Mouse liver proteome on high-fat diet versus chow (rows 1–169 of 678)

Sedentary mice fed a high-fat diet were compared with chow-fed mice by label-free DIA proteomics of whole liver. High-fat feeding makes lipid accumulate in hepatocytes and is a standard model of steatotic liver disease.

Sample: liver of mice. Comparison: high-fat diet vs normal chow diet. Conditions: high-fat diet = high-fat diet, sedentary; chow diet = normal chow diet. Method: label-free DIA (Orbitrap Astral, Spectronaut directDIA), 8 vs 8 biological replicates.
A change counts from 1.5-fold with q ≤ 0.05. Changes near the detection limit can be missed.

Of 7275 proteins compared, 355 were higher and 323 lower in “high-fat diet” than in “chow diet”.

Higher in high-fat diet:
  Cyp2b9, Cytochrome P450 2B9 | 23×, 8/8 agree, q=3e-09
  Hsf1, Heat shock factor protein 1 | 8.2×, 4/4 agree, q=0.003
  Hspb1, Heat shock protein beta-1 | 8×, 8/8 agree, q=5e-07
  Ifi27l2b, Interferon alpha-inducible protein 27-like protein 2B | 7.7×, 8/8 agree, q=2e-08
  S100g, Protein S100-G | 6.6×, 8/8 agree, q=0.0008
  Epx, Eosinophil peroxidase | 6.6×, 8/8 agree, q=2e-07
  Plin4, Perilipin-4 | 6.4×, 8/8 agree, q=3e-07
  Hao2, 2-Hydroxyacid oxidase 2 | 6.3×, 8/8 agree, q=3e-07
  Gpnmb, Transmembrane glycoprotein NMB | 5.1×, 8/8 agree, q=0.0001
  Il1rn, Interleukin-1 receptor antagonist protein | 4.7×, 8/8 agree, q=2e-08
  Lcn2, Neutrophil gelatinase-associated lipocalin | 4.7×, 8/8 agree, q=3e-05
  Serpina7, Thyroxine-binding globulin | 4.6×, 8/8 agree, q=1e-06
  Mogat1, 2-acylglycerol O-acyltransferase 1 | 4.5×, 8/8 agree, q=1e-05
  Rgs16, Regulator of G-protein signaling 16 | 4.4×, 8/8 agree, q=0.003
  Ttc39a, Tetratricopeptide repeat protein 39A | 4.2×, 8/8 agree, q=0.0004
  Alox15, Polyunsaturated fatty acid lipoxygenase ALOX15 | 4×, 8/8 agree, q=0.006
  Hp, Haptoglobin | 4×, 8/8 agree, q=6e-09
  Apoa4, Apolipoprotein A-IV | 3.9×, 8/8 agree, q=3e-06
  Plin2, Perilipin-2 | 3.8×, 8/8 agree, q=6e-09
  Igf2bp2, Insulin-like growth factor 2 mRNA-binding protein 2 | 3.8×, 8/8 agree, q=4e-06
  S100a9, Protein S100-A9 | 3.8×, 8/8 agree, q=6e-06
  Osbpl3, Oxysterol-binding protein-related protein 3 | 3.6×, 8/8 agree, q=4e-06
  Cpt1b, Carnitine O-palmitoyltransferase 1, muscle isoform | 3.5×, 8/8 agree, q=0.0002
  S100a8, Protein S100-A8 | 3.4×, 8/8 agree, q=0.0001
  Gipc2, PDZ domain-containing protein GIPC2 | 3.3×, 4/4 agree, q=0.01
  Gpat3, Glycerol-3-phosphate acyltransferase 3 | 3.2×, 8/8 agree, q=7e-08
  Ngp, Neutrophilic granule protein | 3.2×, 8/8 agree, q=1e-05
  Cbr3, Carbonyl reductase [NADPH] 3 | 3.1×, 8/8 agree, q=8e-07
  Tmem263, Transmembrane protein 263 | 3.1×, 8/8 agree, q=0.0002
  Mthfd1l, Monofunctional C1-tetrahydrofolate synthase, mitochondrial | 3.1×, 8/8 agree, q=6e-06
  Mpo, Myeloperoxidase | 3×, 8/8 agree, q=4e-06
  Mcm6, DNA replication licensing factor MCM6 | 3×, 8/8 agree, q=8e-06
  Acot2, Acyl-coenzyme A thioesterase 2, mitochondrial | 2.9×, 8/8 agree, q=2e-09
  Cyp17a1, Steroid 17-alpha-hydroxylase/17,20 lyase | 2.9×, 8/8 agree, q=0.001
  Ppl, Periplakin | 2.9×, 8/8 agree, q=2e-06
  Abcd2, ATP-binding cassette sub-family D member 2 | 2.8×, 8/8 agree, q=4e-08
  Mcm3, DNA replication licensing factor MCM3 | 2.8×, 8/8 agree, q=1e-05
  Gpc1, Glypican-1 | 2.8×, 8/8 agree, q=7e-05
  Srxn1, Sulfiredoxin-1 | 2.8×, 8/8 agree, q=8e-06
  Mcm2, DNA replication licensing factor MCM2 | 2.7×, 8/8 agree, q=2e-05
  Impa2, Inositol monophosphatase 2 | 2.7×, 8/8 agree, q=6e-07
  Mcm5, DNA replication licensing factor MCM5 | 2.7×, 8/8 agree, q=9e-06
  Mcm7, DNA replication licensing factor MCM7 | 2.6×, 8/8 agree, q=8e-06
  Anxa2, Annexin A2 | 2.6×, 8/8 agree, q=2e-06
  Lgals3, Galectin-3 | 2.6×, 8/8 agree, q=3e-06
  Fam241b, Protein FAM241B | 2.6×, 8/8 agree, q=0.0003
  S100a4, Protein S100-A4 | 2.6×, 8/8 agree, q=0.0005
  Uap1l1, UDP-N-acetylhexosamine pyrophosphorylase-like protein 1 | 2.6×, 8/8 agree, q=1e-05
  Mcm4, DNA replication licensing factor MCM4 | 2.6×, 8/8 agree, q=4e-05
  Gsdme, Gasdermin-E | 2.5×, 8/8 agree, q=6e-05
  S100a11, Protein S100-A11 | 2.5×, 8/8 agree, q=0.0003
  Mthfr, Methylenetetrahydrofolate reductase (NADPH) | 2.5×, 8/8 agree, q=4e-06
  Smc2, Structural maintenance of chromosomes protein 2 | 2.5×, 8/8 agree, q=8e-05
  Wipf3, WAS/WASL-interacting protein family member 3 | 2.5×, 8/8 agree, q=3e-05
  Ncoa4, Nuclear receptor coactivator 4 | 2.5×, 8/8 agree, q=8e-06
  Smpd3, Sphingomyelin phosphodiesterase 3 | 2.5×, 8/8 agree, q=0.01
  Vnn1, Pantetheinase | 2.4×, 8/8 agree, q=1e-08
  Lama1, Laminin subunit alpha-1 | 2.4×, 8/8 agree, q=2e-05
  Samd9l, Sterile alpha motif domain-containing protein 9-like | 2.4×, 8/8 agree, q=5e-08
  Mfsd2a, Sodium-dependent lysophosphatidylcholine symporter 1 | 2.4×, 8/8 agree, q=8e-05
  Rsad2, S-adenosylmethionine-dependent nucleotide dehydratase RSAD2 | 2.4×, 8/8 agree, q=0.0006
  Gstm3, Glutathione S-transferase Mu 3 | 2.4×, 8/8 agree, q=1e-05
  Lyve1, Lymphatic vessel endothelial hyaluronic acid receptor 1 | 2.4×, 8/8 agree, q=3e-06
  Gbp2, Guanylate-binding protein 2 | 2.4×, 8/8 agree, q=2e-05
  Prg4, Proteoglycan 4 | 2.3×, 8/8 agree, q=7e-05
  Treh, Trehalase | 2.3×, 8/8 agree, q=0.004
  Ltf, Lactotransferrin | 2.3×, 8/8 agree, q=0.0009
  Hk2, Hexokinase-2 | 2.3×, 8/8 agree, q=2e-05
  Ap1s2, AP-1 complex subunit sigma-2 | 2.3×, 6/6 agree, q=5e-05
  Lgals1, Galectin-1 | 2.3×, 8/8 agree, q=4e-08
  S100a10, Protein S100-A10 | 2.3×, 8/8 agree, q=3e-05
  Capg, Macrophage-capping protein | 2.3×, 8/8 agree, q=3e-05
  Clca3a1, Calcium-activated chloride channel regulator 3A-1 | 2.3×, 8/8 agree, q=0.0001
  Ifit2, Interferon-induced protein with tetratricopeptide repeats 2 | 2.3×, 8/8 agree, q=1e-05
  Tdrp, Testis development-related protein | 2.2×, 8/8 agree, q=1e-05
  Crat, Carnitine O-acetyltransferase | 2.2×, 8/8 agree, q=1e-09
  Frk, Tyrosine-protein kinase FRK | 2.2×, 8/8 agree, q=4e-05
  Pdlim2, PDZ and LIM domain protein 2 | 2.2×, 8/8 agree, q=0.0004
  Mgll, Monoglyceride lipase | 2.2×, 8/8 agree, q=2e-09
  Klhl31, Kelch-like protein 31 | 2.2×, 5/5 agree, q=0.002
  Haus4, HAUS augmin-like complex subunit 4 | 2.2×, 8/8 agree, q=0.003
  Gpihbp1, Glycosylphosphatidylinositol-anchored high density lipoprotein-binding protein 1 | 2.2×, 7/8 agree, q=0.002
  Fabp2, Fatty acid-binding protein, intestinal | 2.2×, 8/8 agree, q=7e-08
  Acaa1b, 3-ketoacyl-CoA thiolase B, peroxisomal | 2.1×, 8/8 agree, q=4e-07

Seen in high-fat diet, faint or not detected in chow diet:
  Saa2, Serum amyloid A-2 protein | 8/8 replicates

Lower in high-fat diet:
  Hsd3b5, NADPH-dependent 3-keto-steroid reductase Hsd3b5 | 61×, 6/6 agree, q=3e-09
  Slco1a1, Solute carrier organic anion transporter family member 1A1 | 43×, 8/8 agree, q=2e-09
  Mup17, Major urinary protein 17 | 17×, 7/7 agree, q=1e-07
  Serpina1e, Alpha-1-antitrypsin 1-5 | 14×, 8/8 agree, q=2e-09
  Nat8f7, N-acetyltransferase family 8 member 7 | 8.7×, 8/8 agree, q=1e-08
  Phlda1, Pleckstrin homology-like domain family A member 1 | 5.5×, 8/8 agree, q=1e-08
  Cyp7b1, Cytochrome P450 7B1 | 5.3×, 8/8 agree, q=9e-09
  Cyp4a12a, Cytochrome P450 4A12A | 4.9×, 8/8 agree, q=1e-05
  Mup18/Mup6/Mup11, Major urinary protein 18 | 4.9×, 8/8 agree, q=1e-07
  Egfr, Epidermal growth factor receptor | 4.8×, 8/8 agree, q=2e-09
  Slco2a1, Solute carrier organic anion transporter family member 2A1 | 4.8×, 8/8 agree, q=1e-07
  Ppfia2, Liprin-alpha-2 | 4.4×, 6/6 agree, q=0.05
  Sqle, Squalene monooxygenase | 4.3×, 8/8 agree, q=3e-05
  Cldn1, Claudin-1 | 4.2×, 8/8 agree, q=2e-09
  Cyp4a12b, Cytochrome P450 4A12B | 4.2×, 8/8 agree, q=1e-06
  C8b, Complement component C8 beta chain | 3.9×, 8/8 agree, q=3e-09
  Cyp1a2, Cytochrome P450 1A2 | 3.9×, 8/8 agree, q=4e-08
  Nat8, N-acetyltransferase 8 | 3.8×, 8/8 agree, q=2e-09
  Urad, 2-oxo-4-hydroxy-4-carboxy-5-ureidoimidazoline decarboxylase | 3.7×, 8/8 agree, q=4e-08
  Nat8f5, Probable N-acetyltransferase family 8 member 5 | 3.6×, 8/8 agree, q=1e-12
  Ttc39c, Tetratricopeptide repeat protein 39C | 3.6×, 8/8 agree, q=2e-10
  Cyp2c54, Cytochrome P450 2C54 | 3.5×, 8/8 agree, q=1e-06
  Upb1, Beta-ureidopropionase | 3.4×, 8/8 agree, q=9e-08
  Cyp26a1, Cytochrome P450 26A1 | 3.4×, 8/8 agree, q=5e-06
  Cyp7a1, Cytochrome P450 7A1 | 3.3×, 8/8 agree, q=6e-05
  Idi1, Isopentenyl-diphosphate Delta-isomerase 1 | 3.3×, 8/8 agree, q=5e-07
  Cyp51a1, Lanosterol 14-alpha demethylase | 3.2×, 8/8 agree, q=1e-07
  Tm7sf2, Delta(14)-sterol reductase TM7SF2 | 3.2×, 8/8 agree, q=6e-10
  Msmo1, Methylsterol monooxygenase 1 | 3.1×, 8/8 agree, q=3e-06
  Cdh1, Cadherin-1 | 3.1×, 8/8 agree, q=0.0002
  Ces3b, Carboxylesterase 3B | 3×, 8/8 agree, q=2e-08
  Cyp2c29, Cytochrome P450 2C29 | 2.9×, 8/8 agree, q=5e-07
  Ces2a, Pyrethroid hydrolase Ces2a | 2.9×, 8/8 agree, q=3e-08
  Cyp2c23, Cytochrome P450 2C44 | 2.9×, 8/8 agree, q=6e-07
  Alpk3, Alpha-protein kinase 3 | 2.9×, 8/8 agree, q=2e-05
  Cyp3a11, Cytochrome P450 3A11 | 2.8×, 8/8 agree, q=2e-09
  Gba1, Lysosomal acid glucosylceramidase | 2.8×, 8/8 agree, q=2e-09
  Slc10a1, Hepatic sodium/bile acid cotransporter | 2.8×, 8/8 agree, q=4e-06
  Mvk, Mevalonate kinase | 2.7×, 8/8 agree, q=2e-06
  Sult2a8, Sulfotransferase 2A8 | 2.7×, 8/8 agree, q=7e-05
  Acmsd, 2-amino-3-carboxymuconate-6-semialdehyde decarboxylase | 2.7×, 8/8 agree, q=4e-05
  Bpifa2, BPI fold-containing family A member 2 | 2.7×, 4/4 agree, q=0.02
  Serpina3k, Serine protease inhibitor A3K | 2.7×, 8/8 agree, q=2e-08
  Slc44a2, Choline transporter-like protein 2 | 2.6×, 8/8 agree, q=4e-08
  Keg1, Glycine N-acyltransferase-like protein Keg1 | 2.6×, 8/8 agree, q=3e-07
  Asns, Asparagine synthetase [glutamine-hydrolyzing] | 2.6×, 5/5 agree, q=0.005
  Hmgcr, 3-hydroxy-3-methylglutaryl-coenzyme A reductase | 2.6×, 8/8 agree, q=2e-05
  Cyp2c55, Cytochrome P450 2C55 | 2.6×, 8/8 agree, q=3e-12
  Cyp2c70, Cytochrome P450 2C70 | 2.6×, 8/8 agree, q=2e-08
  Irf6, Interferon regulatory factor 6 | 2.6×, 8/8 agree, q=1e-07
  Mtrr, Methionine synthase reductase | 2.6×, 7/7 agree, q=0.02
  Ugt1a2, UDP-glucuronosyltransferase 1-2 | 2.6×, 8/8 agree, q=3e-06
  Lifr, Leukemia inhibitory factor receptor | 2.6×, 8/8 agree, q=1e-08
  P01878, Ig alpha chain C region | 2.5×, 8/8 agree, q=1e-07
  Scpep1, Retinoid-inducible serine carboxypeptidase | 2.5×, 8/8 agree, q=3e-09
  Csad, Cysteine sulfinic acid decarboxylase | 2.5×, 8/8 agree, q=2e-07
  Dpy19l3, Protein C-mannosyl-transferase DPY19L3 | 2.5×, 7/7 agree, q=5e-05
  Nat8f1, N-acetyltransferase 8F1 | 2.5×, 8/8 agree, q=2e-07
  Slc46a3, Lysosomal proton-coupled steroid conjugate and bile acid symporter SLC46A3 | 2.5×, 8/8 agree, q=4e-08
  Fdft1, Squalene synthase | 2.5×, 8/8 agree, q=0.0003
  P03987, Ig gamma-3 chain C region | 2.4×, 7/8 agree, q=0.007
  B3galt1, Beta-1,3-galactosyltransferase 1 | 2.4×, 8/8 agree, q=0.0003
  Slc22a7, Solute carrier family 22 member 7 | 2.4×, 8/8 agree, q=0.0002
  Aldoc, Fructose-bisphosphate aldolase C | 2.4×, 8/8 agree, q=3e-05
  Ids, Iduronate 2-sulfatase | 2.4×, 8/8 agree, q=0.001
  Bcap29, B-cell receptor-associated protein 29 | 2.4×, 8/8 agree, q=6e-06
  Col6a5, Collagen alpha-5(VI) chain | 2.4×, 8/8 agree, q=0.05
  Tmem97, Sigma intracellular receptor 2 | 2.3×, 8/8 agree, q=4e-08
  Mvd, Diphosphomevalonate decarboxylase | 2.3×, 8/8 agree, q=6e-05
  Slc29a1, Equilibrative nucleoside transporter 1 | 2.3×, 8/8 agree, q=2e-06
  Nsdhl, Sterol-4-alpha-carboxylate 3-dehydrogenase, decarboxylating | 2.3×, 8/8 agree, q=4e-06
  Ltbp4, Latent-transforming growth factor beta-binding protein 4 | 2.3×, 5/5 agree, q=0.03
  Ctsf, Cathepsin F | 2.3×, 8/8 agree, q=2e-07
  Epdr1, Mammalian ependymin-related protein 1 | 2.3×, 8/8 agree, q=5e-07
  Tram1, Translocating chain-associated membrane protein 1 | 2.3×, 8/8 agree, q=2e-09
  Rdh11, Retinol dehydrogenase 11 | 2.3×, 8/8 agree, q=4e-06
  Fdps, Farnesyl pyrophosphate synthase | 2.2×, 8/8 agree, q=1e-05
  Aspn, Asporin | 2.2×, 8/8 agree, q=0.02
  Bri3bp, BRI3-binding protein | 2.2×, 8/8 agree, q=0.0008
  Hpse, Heparanase | 2.2×, 5/5 agree, q=0.0009
  Rab3b, Ras-related protein Rab-3B | 2.2×, 6/6 agree, q=0.003
  Slc38a4, Sodium-coupled neutral amino acid transporter 4 | 2.2×, 8/8 agree, q=2e-07
  Lgr4, Leucine-rich repeat-containing G-protein coupled receptor 4 | 2.1×, 6/6 agree, q=0.002
  Abtb2, Ankyrin repeat and BTB/POZ domain-containing protein 2 | 2.1×, 8/8 agree, q=2e-05

Lipid droplet and triglyceride synthesis proteins rise, including perilipin-2, perilipin-4, Mogat1 and Gpat3. Cholesterol synthesis enzymes (Sqle, Cyp51a1, Idi1, Msmo1, Tm7sf2) and the bile acid enzyme Cyp7a1 fall. The rise in neutrophil proteins such as S100a8, S100a9, Ngp, Lcn2 and lactotransferrin may partly reflect more immune cells in the tissue rather than changes within hepatocytes.